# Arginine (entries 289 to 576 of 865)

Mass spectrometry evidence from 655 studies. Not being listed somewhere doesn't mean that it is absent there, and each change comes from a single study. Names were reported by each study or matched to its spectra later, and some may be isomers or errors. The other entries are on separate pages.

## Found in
T cells (Homo sapiens)	1 study
MIA PaCa-2 cells (Homo sapiens)	1 study
iPSC-derived microglia (Homo sapiens)	1 study
red blood cells (Homo sapiens with Plasmodium falciparum)	1 study
SEM cells (Homo sapiens)	1 study
vitreous humor (Homo sapiens)	1 study
A375-VR cells (Homo sapiens)	1 study
red blood cells (Homo sapiens with Babesia divergens)	1 study
MCF10A cells (Homo sapiens)	1 study
IMR-90 cells (Homo sapiens)	1 study
H1299 cells (Homo sapiens)	1 study
A-498 cells (Homo sapiens)	1 study
UMRC-2 cells (Homo sapiens)	1 study
UMRC-6 cells (Homo sapiens)	1 study
clear cell renal cell carcinoma (Homo sapiens)	1 study
kidney (Homo sapiens)	1 study
pancreas (Homo sapiens)	1 study
right atrium (Homo sapiens)	1 study
cerebral cortex (Homo sapiens)	1 study
cerebellum (Homo sapiens)	1 study
lymphoblastoid cell lines (Homo sapiens)	1 study
iPSC-derived neural progenitor cells (Homo sapiens)	1 study
iPSC-derived forebrain neurons (Homo sapiens)	1 study
143B cells (Homo sapiens with Saccharomyces cerevisiae)	1 study
NALM-6 cells (Homo sapiens)	1 study
REH cells (Homo sapiens)	1 study
MDS-L cells (Homo sapiens)	1 study
SEM cells from CNS (Homo sapiens)	1 study
plant tissue (Hypericum longistylum)	1 study
whole insects (Insecta)	1 study
foregut and midgut (Kyphosus hawaiiensis)	1 study
pyloric caeca (Kyphosus sandwicensis)	1 study
foregut and midgut (Kyphosus vaigiensis)	1 study
cultured cells (Lacticaseibacillus casei)	1 study
lettuce (Lactuca sativa)	1 study
edible part (Lactuca sativa)	1 study
seed (Lens culinaris)	1 study
liver (Macaca fascicularis)	1 study
blood serum (Macaca fascicularis)	1 study
hepatic portal vein serum (Macaca fascicularis)	1 study
plant tissue (Manihot esculenta)	1 study
several tissues (Marchantia polymorpha)	1 study
cultured cells (Mastigocladus laminosus)	1 study
gut (Mesocricetus auratus)	1 study
spleen (Mesocricetus auratus)	1 study
cecal contents (Mesocricetus auratus)	1 study
gut (Mus musculus)	1 study
eye organoids (Mus musculus)	1 study
pancreatic islets (Mus musculus)	1 study
ileal contents (Mus musculus)	1 study
aorta (Mus musculus)	1 study
duodenum content (Mus musculus)	1 study
small intestinal content (Mus musculus)	1 study
trachea (Mus musculus)	1 study
intestinal contents (Mus musculus)	1 study
mouse samples (Mus musculus)	1 study
adrenal gland (Mus musculus)	1 study
urinary bladder (Mus musculus)	1 study
ovary (Mus musculus)	1 study
cervix (Mus musculus)	1 study
uterus (Mus musculus)	1 study
vagina (Mus musculus)	1 study
natural killer cells (Mus musculus)	1 study
large intestine (Mus musculus)	1 study
epididymal white adipose tissue (Mus musculus)	1 study
bone marrow (Mus musculus)	1 study
pre-B cells (Mus musculus)	1 study
hindbrain (Mus musculus)	1 study
YA95 lymphoma cells (Mus musculus)	1 study
AGY571 cells (Mus musculus)	1 study
induced pluripotent stem cells (Mus musculus)	1 study
embryonic stem cells (Mus musculus)	1 study
feces (Mus musculus with Bacteroides acidifaciens)	1 study
feces (Mus musculus with Clostridia)	1 study
feces (Mus musculus with Escherichia coli)	1 study
NIH-3T3 cells (Mus musculus)	1 study
glioblastoma neurospheres (Mus musculus)	1 study
RAW264.7 cells (Mus musculus with murine norovirus 1)	1 study
cecal contents (Mus musculus with Clostridioides difficile)	1 study
C2C12 myoblasts (Mus musculus)	1 study
anterior cortex (Mus musculus)	1 study
soft tissue sarcoma (Mus musculus)	1 study
cecal contents (Mus musculus with Bacteroides thetaiotaomicron with Collinsella aerofaciens with Eubacterium rectale with Parabacteroides distasonis with Edwardsiella tarda with Clostridium sporogenes)	1 study
cecal contents (Mus musculus with Bacteroides thetaiotaomicron)	1 study
cecal contents (Mus musculus with Clostridium sporogenes)	1 study
cecal contents (Mus musculus with Anaerostipes sp.)	1 study
cecal contents (Mus musculus with Citrobacter portucalensis)	1 study
feces (Mus musculus with Bacteroides thetaiotaomicron with Collinsella aerofaciens with Eubacterium rectale with Parabacteroides distasonis with Edwardsiella tarda with Clostridium sporogenes)	1 study
feces (Mus musculus with Bacteroides thetaiotaomicron)	1 study
feces (Mus musculus with Anaerostipes sp.)	1 study
feces (Mus musculus with Citrobacter portucalensis)	1 study
blood serum (Mus musculus with Bacteroides thetaiotaomicron)	1 study
blood serum (Mus musculus with Clostridium sporogenes)	1 study
blood serum (Mus musculus with Anaerostipes sp.)	1 study
blood serum (Mus musculus with Citrobacter portucalensis)	1 study
urine (Mus musculus with Bacteroides thetaiotaomicron with Collinsella aerofaciens with Eubacterium rectale with Parabacteroides distasonis with Edwardsiella tarda)	1 study
urine (Mus musculus with Bacteroides thetaiotaomicron with Collinsella aerofaciens with Eubacterium rectale with Parabacteroides distasonis with Edwardsiella tarda with Clostridium sporogenes)	1 study
urine (Mus musculus with Bacteroides thetaiotaomicron)	1 study
urine (Mus musculus with Clostridium sporogenes)	1 study
urine (Mus musculus with Citrobacter portucalensis)	1 study
feces (Mus musculus with Bacteroides thetaiotaomicron with Collinsella aerofaciens with Eubacterium rectale with Parabacteroides distasonis with Edwardsiella tarda)	1 study
feces (Mus musculus with Clostridium sporogenes)	1 study
blood serum (Mus musculus with Bacteroides thetaiotaomicron with Collinsella aerofaciens with Eubacterium rectale with Parabacteroides distasonis with Edwardsiella tarda)	1 study
blood serum (Mus musculus with Bacteroides thetaiotaomicron with Collinsella aerofaciens with Eubacterium rectale with Parabacteroides distasonis with Edwardsiella tarda with Clostridium sporogenes)	1 study
blood plasma (Mus musculus with Plasmodium chabaudi)	1 study
podocytes (Mus musculus)	1 study
hypothalamus (Mus musculus)	1 study
medulla (Mus musculus)	1 study
midbrain (Mus musculus)	1 study
olfactory bulb (Mus musculus)	1 study
pons (Mus musculus)	1 study
thalamus (Mus musculus)	1 study
basal ganglia (Mus musculus)	1 study
macrophages (Mus musculus)	1 study
macrophages (Mus musculus with Homo sapiens)	1 study
peritoneal macrophages (Mus musculus with Homo sapiens)	1 study
stress erythroid progenitors (Mus musculus)	1 study
duodenum (Mus musculus)	1 study
skeletal muscle (tibialis anterior) (Mus musculus)	1 study
skeletal muscle (upper arm) (Mus musculus)	1 study
4T1 cells (Mus musculus)	1 study
cecum (Mus musculus with Escherichia coli)	1 study
hematopoietic stem and progenitor cells (Mus musculus)	1 study
tumor-infiltrating neutrophils (Mus musculus)	1 study
AML12 cells (Mus musculus)	1 study
cecum (Mus musculus with microbial community)	1 study
intestinal epithelial cells (Mus musculus)	1 study
Fh1fl/fl cells (Mus musculus)	1 study
Fh1-/- cells (Mus musculus)	1 study
kidney epithelial cells (Mus musculus)	1 study
subcutaneous adipose tissue (Mus musculus)	1 study
mesenchymal stem cells (Mus musculus)	1 study
spleen B cells (Mus musculus)	1 study
hypothalamus neurons (Mus musculus)	1 study
lung airways (Mus musculus)	1 study
tumor-associated myeloid cells (Mus musculus)	1 study
blood CD8+ T cells (Mus musculus)	1 study
spleen and lymph node CD8+ T cells (Mus musculus)	1 study
cecal contents (Mus musculus with Eggerthella lenta)	1 study
large intestine contents (Mus musculus)	1 study
large intestine contents (Mus musculus with Eggerthella lenta)	1 study
small intestine contents (Mus musculus with Eggerthella lenta)	1 study
choroid plexus (Mus musculus)	1 study
peripheral blood mononuclear cells (Mus musculus)	1 study
spleen macrophages (Mus musculus)	1 study
liver macrophages (Mus musculus)	1 study
dorsal root ganglion (Mus musculus)	1 study
cultured kidney cells (Mus musculus)	1 study
fetal brain (Mus musculus)	1 study
fetal heart (Mus musculus)	1 study
fetal liver (Mus musculus)	1 study
MEL cells (Mus musculus)	1 study
erythroid progenitor cells (Mus musculus)	1 study
embryonic liver (Mus musculus)	1 study
embryonic cerebrospinal fluid (Mus musculus)	1 study
colon mucosa (Mus musculus)	1 study
extraocular muscle (Mus musculus)	1 study
CAR-T cells (Mus musculus)	1 study
CD8 CAR-T cells (Mus musculus)	1 study
bladder (Mus musculus)	1 study
pancreas (Mus musculus)	1 study
tongue (Mus musculus)	1 study
microglia (Mus musculus)	1 study
stomach contents (Mus musculus)	1 study
proximal small intestine contents (Mus musculus)	1 study
mid small intestine contents (Mus musculus)	1 study
distal small intestine contents (Mus musculus)	1 study
white adipose tissue (Mus musculus)	1 study
amygdala (Mus musculus)	1 study
feces (Mus musculus with Limosilactobacillus reuteri)	1 study
bronchoalveolar lavage fluid (Mus musculus)	1 study
bone marrow-derived macrophages (Mus musculus with Escherichia coli)	1 study
Pfa1 cells (Mus musculus)	1 study
extensor digitorum longus muscle (Mus musculus)	1 study
lung tumor-derived cell lines (Mus musculus)	1 study
3T3-L1 cells (Mus musculus)	1 study
HY15549 cells (Mus musculus)	1 study
astrocytes (Mus musculus)	1 study
portal vein plasma (Mus musculus)	1 study
small cell lung cancer cells (Mus musculus)	1 study
T cells (Mus musculus)	1 study
splenic Tfh cells (Mus musculus)	1 study
small intestine lumen (Mus sp.)	1 study
large intestine lumen (Mus sp.)	1 study
edible part (Musa acuminata)	1 study
cultured cells (Mycobacterium tuberculosis)	1 study
cultured cells (Navicula pelliculosa)	1 study
cultured cells (Navicula perminuta)	1 study
leaf (Nicotiana benthamiana)	1 study
leaf (Nicotiana tabacum with Cucumber mosaic virus)	1 study
cultured cells (Nitzschia lecointei)	1 study
cultured cells (Nodularia sphaerocarpa)	1 study
cultured cells (Nostoc punctiforme)	1 study
edible part (Ocimum basilicum)	1 study
blood serum (Oncorhynchus mykiss)	1 study
plant tissue (Ormosia hosiei)	1 study
skeletal muscle (Oryctolagus cuniculus)	1 study
mixed tissues (Oryza sativa)	1 study
flag leaf (Oryza sativa)	1 study
rumen fluid (Ovis aries)	1 study
blood (Papio)	1 study
plant tissue (Persicaria chinensis)	1 study
edible part (Phaseolus vulgaris)	1 study
fruit (Phoenix dactylifera)	1 study
cultured cells (Phormidium molle)	1 study
plant tissue (Pinellia ternata)	1 study
pine nuts (Pinus sp.)	1 study
leaf (Piper)	1 study
leaf (Piper methysticum)	1 study
stem (Piper methysticum)	1 study
red blood cells (Plasmodium falciparum with Homo sapiens)	1 study
cultured cells (Plasmodium falciparum)	1 study
infected red blood cells (Plasmodium falciparum)	1 study
cultured cells (Pleurocapsa sp. PCC 7327)	1 study
plant tissue (Pleuropterus multiflorus)	1 study
plant tissue (Polygonatum cyrtonema)	1 study
leaf (Populus tremula x Populus tremuloides)	1 study
cultured cells (Porphyromonas gingivalis)	1 study
cultured cells (Pseudomonas aeruginosa)	1 study
root (Raphanus sativus)	1 study
kidney cortex (Rattus norvegicus)	1 study
kidney outer medulla (Rattus norvegicus)	1 study
urine (Rattus norvegicus)	1 study
amniotic fluid (Rattus norvegicus)	1 study
retina (Rattus norvegicus)	1 study
renal medulla (Rattus norvegicus)	1 study
gastrocnemius muscle (Rattus norvegicus)	1 study
heart (Rattus norvegicus)	1 study
kidney (Rattus norvegicus)	1 study
lung (Rattus norvegicus)	1 study
brown adipose tissue (Rattus norvegicus)	1 study
white adipose tissue (Rattus norvegicus)	1 study
cortex (Rattus norvegicus)	1 study
hypothalamus (Rattus norvegicus)	1 study
skeletal muscle (vastus lateralis) (Rattus norvegicus)	1 study
adrenal gland (Rattus norvegicus)	1 study
colon (Rattus norvegicus)	1 study
spleen (Rattus norvegicus)	1 study
ovary (Rattus norvegicus)	1 study
small intestine (Rattus norvegicus)	1 study
vena cava (Rattus norvegicus)	1 study
cerebrospinal fluid (Rattus norvegicus)	1 study
cerebral cortex (Rattus norvegicus)	1 study
mesenchymal stem cells (Rattus norvegicus)	1 study
cultured cells (Ruegeria pomeroyi)	1 study
yeast (Saccharomyces cerevisiae)	1 study
cultured cells (Salmonella enterica)	1 study
cultured cells (Schizosaccharomyces pombe)	1 study
plant tissue (Scutellaria barbata)	1 study
plant tissue (Selaginella moellendorffii)	1 study
plant tissue (Sesbania cannabina)	1 study
herbarium specimen (Solanum asperum)	1 study
ketchup (Solanum lycopersicum)	1 study
tomato (Solanum lycopersicum)	1 study
herbarium specimen (Solanum pseudoquina)	1 study
french fries (Solanum tuberosum)	1 study
tuber skin (Solanum tuberosum with Colletotrichum coccodes)	1 study
edible part (Solanum tuberosum)	1 study
several tissues (Solidago canadensis)	1 study
blood plasma (Sorex araneus)	1 study
root (Sorghum bicolor)	1 study
edible part (Spinacia oleracea)	1 study
midgut contents (Spodoptera frugiperda)	1 study
plant tissue (Stachyurus yunnanensis)	1 study
cultured cells (Stanieria cyanosphaera)	1 study
cultured cells (Staphylococcus aureus)	1 study
plant tissue (Stemona japonica)	1 study
jejunum (Sus scrofa)	1 study
kidney perfusate (Sus scrofa)	1 study
urine (Sus scrofa)	1 study
cultured cells (Synechococcus sp. PCC 7502)	1 study
cultured cells (Synechocystis sp.)	1 study
cultured cells (Synechocystis sp. PCC 6803)	1 study
blood plasma (Tamiasciurus hudsonicus)	1 study
mixed tissues (Taxus wallichiana)	1 study
tachyzoites (Toxoplasma gondii)	1 study
bradyzoite tissue cysts (Toxoplasma gondii)	1 study
cultured cells (Trichormus variabilis)	1 study
several tissues (Triticum aestivum)	1 study
bun (Triticum aestivum)	1 study
grain (Triticum aestivum)	1 study
flag leaf (Triticum aestivum)	1 study
cultured cells (Trypanosoma brucei brucei)	1 study
cultured cells (Veillonella parvula)	1 study
cultured cells (Vibrio cholerae)	1 study
seed (Vigna unguiculata)	1 study
white wine (Vitis vinifera)	1 study
green grape (Vitis vinifera)	1 study